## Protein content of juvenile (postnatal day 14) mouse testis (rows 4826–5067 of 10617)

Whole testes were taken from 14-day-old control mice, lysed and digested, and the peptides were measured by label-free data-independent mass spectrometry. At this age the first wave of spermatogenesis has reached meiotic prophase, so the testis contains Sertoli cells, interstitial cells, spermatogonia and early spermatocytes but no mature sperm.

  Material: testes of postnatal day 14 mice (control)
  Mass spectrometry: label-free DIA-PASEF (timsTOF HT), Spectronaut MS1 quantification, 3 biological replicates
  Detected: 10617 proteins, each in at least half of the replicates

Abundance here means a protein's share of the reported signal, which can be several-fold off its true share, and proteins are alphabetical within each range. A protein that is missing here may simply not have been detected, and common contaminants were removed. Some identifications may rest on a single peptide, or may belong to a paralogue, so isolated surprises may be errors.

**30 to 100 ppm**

  8030462N17Rik
  Aatf
  Acap2
  Ada
  Adgrl1
  Alg13
  Ampd3
  Ankmy2
  Ankrd44
  Ankrd50
  Apom
  App
  Arfrp1
  Arhgef2
  Arpin
  Aspscr1
  Atg13
  Atl2
  Atp1b2
  Atp6v0a1
  Atpif1
  Bcam
  Bcs1l
  Bet1
  Bloc1s3
  Brap
  Brdt
  Bri3bp
  Bysl
  C1s1
  Caap1
  Camk2d
  Cbl
  Ccdc134
  Ccdc160
  Cchcr1
  Ccny
  Cdc23
  Cep68
  Cfap300
  Cgnl1
  Chmp2b
  Chrac1
  Cic
  Clic5
  Col15a1
  Col6a5
  Comtd1
  Ctbs
  Ctsf
  Ddx19b
  Ddx23
  Dock3
  Dpp7
  Dsn1
  Dtna
  Ebp
  Echdc1
  Eloa
  Emc3
  Enpep
  Epb41l5
  Ercc6l
  Erlin1
  Evi5l
  Exoc6
  Fam118a
  Fblim1
  Fbxo3
  Fbxo30
  Fggy
  Folh1
  Foxn3
  Frmd8
  Galnt7
  Gan
  Gatad2a
  Gcc1
  Gins1
  Gla
  Glmp
  Glrx
  Glrx5
  Gmeb1
  Gstt3
  Gtf3c1
  Gtf3c2
  Gxylt1
  Gys1
  H2-Q10
  Hao2
  Herc1
  Hmg20a
  Hps3
  Hscb
  Ice2
  Ifitm2
  Ift46
  Ift56
  Ift80
  Igf2
  Iglc1
  Igsf3
  Ino80c
  Ints11
  Ints15
  Iqcb1
  Irf2bp1
  Irf2bpl
  Itpk1
  Katna1
  Kdelr2
  Kdm7a
  Kiaa0319l
  Klhdc2
  Klhl11
  Krr1
  Lgalsl
  Lin7c
  Lipa
  Lmcd1
  Lrrc14
  Lyplal1
  Magi1
  Maip1
  Man2a2
  Map2k6
  Mblac1
  Mcph1
  Mettl3
  Mgme1
  Mib1
  Micall1
  Mknk1
  Mmaa
  Mpc2
  Mrgbp
  Mrpl40
  Mrpl54
  Mrpl58
  Mrps21
  Mrps6
  Mt1
  Mtch2
  Mtif2
  Mtus1
  Mzt2
  N4bp2l2
  Nckipsd
  Ndrg2
  Ndufa11
  Ndufaf6
  Ndufc2
  Nes
  Nf2
  Nfyc
  Nherf2
  Nmes1
  Nmral1
  Npr2
  Nrbp2
  Nvl
  Ig kappa chain V-V region HP 124E1 (P01647)
  Pard6b
  Patl1
  Pfn3
  Pgs1
  Pigt
  Pik3r1
  Pla2g12a
  Plekhg4
  Plod3
  Polr1b
  Polr3g
  Pon2
  Ppp1r13l
  Ppp2r5c
  Prp4k
  Pwp1
  Protein C3orf33 homolog (Q8BN57)
  Rab43
  Ralgapa1
  Ranbp6
  Rapgef2
  Rasa2
  Rcan3
  Rdh14
  Rfc3
  Rpgr
  Rpgrip1l
  Rpl22l1
  Rpl37
  Rpp14
  Rps6ka1
  Rreb1
  Sbno2
  Selenos
  Senp8
  Serpina1a
  Serpina3m
  Skt
  Slc35f6
  Smn1
  Snupn
  Spcs1
  Sra1
  Stambp
  Stau1
  Stx7
  Surf2
  Tab3
  Taf12
  Tanc2
  Tbc1d23
  Tbcd
  Tbck
  Tdp1
  Thra
  Timeless
  Tlk2
  Tmed5
  Tmem33
  Tmem9b
  Tonsl
  Tprg1l
  Trappc1
  Trim11
  Trim26
  Trim33
  Ttc13
  Ube2q2
  Uck2
  Utp14b
  Utp25
  Vamp7
  Vps16
  Vti1b
  Vwf
  Wdfy3
  Xdh
  Zeb2
  Zfp953